## TCAIM, T-cell activation inhibitor, mitochondrial in Homo sapiens

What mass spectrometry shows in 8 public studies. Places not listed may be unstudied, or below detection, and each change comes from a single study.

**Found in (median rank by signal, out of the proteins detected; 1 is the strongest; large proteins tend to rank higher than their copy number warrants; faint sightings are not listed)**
blastocyst: #2600 of 5800 (1 study)
2-cell embryo: #2700 of 6100 (1 study)
Flp-In T-REx 293 cells: #3400 of 8300 (1 study)
germinal vesicle oocytes: #3500 of 6000 (1 study)
hepatocytes: #3600 of 5200 (1 study)

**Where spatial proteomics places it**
mitochondrial matrix: HEK293 cells, HCC827 cells, U251 cells
mitochondrial membrane: MCF7 cells, NCI-H322 cells

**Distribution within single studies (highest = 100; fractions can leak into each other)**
Kasumi-10 cells 100, MN-60 cells 84, 697 cells 65, TMD5 cells 63, down to REH cells 25

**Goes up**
human LNCaP cells | compound T (48 h) vs DMSO | 1.6x (n=3)
human PC3 cells | compound T (48 h) vs DMSO | 2.3x (n=3)
human SH-SY5Y neuroblastoma cells | differentiation for 10 days vs undifferentiated, wild type | 1.7x (n=3)